Carboxypeptidase regulatory-like domain-containing protein (PA1324) in Pseudomonas aeruginosa [Q9I420]

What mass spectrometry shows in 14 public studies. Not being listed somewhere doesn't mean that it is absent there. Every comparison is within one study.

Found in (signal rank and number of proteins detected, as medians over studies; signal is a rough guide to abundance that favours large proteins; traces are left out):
* cultured cells — rank 490 of 2800 (10 studies, middle half 260 to 940)
* cultured cells (Pseudomonas aeruginosa with Pseudomonas phage WCHPA-P1) — rank 760 of 3400 (1 study)
* intracellular in epithelial cells (Pseudomonas aeruginosa with Homo sapiens) — rank 1600 of 4200 (1 study)
* cultured cells (Pseudomonas aeruginosa with Pseudomonas phage phiKZ) — rank 1500 of 3000 (2 studies, 1400 to 1600)

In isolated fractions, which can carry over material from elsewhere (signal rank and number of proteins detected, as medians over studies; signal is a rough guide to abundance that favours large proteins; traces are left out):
* cultured cells, membranes — rank 65 of 430 (1 study)
* cultured cells, extracellular vesicles — rank 270 of 1800 (1 study)

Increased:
* carbenicillin (4 h) vs untreated 4 h control — Pseudomonas aeruginosa clinical isolate LESB58 grown in cation-adjusted Mueller-Hinton broth — 6.2x (n=4)

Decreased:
* oxaborole-resistant mutant 5 vs wild type — Pseudomonas aeruginosa cultured in LB medium to early stationary phase — 1.6x (n=4)
* oxaborole-resistant mutant 7 vs wild type — Pseudomonas aeruginosa cultured in LB medium to early stationary phase — 1.7x (n=4)
* oxaborole-resistant mutant 10 vs wild type — Pseudomonas aeruginosa cultured in LB medium to early stationary phase — 1.7x (n=4)
* oxaborole-resistant mutant 11 vs wild type — Pseudomonas aeruginosa cultured in LB medium to early stationary phase — 2.3x (n=4)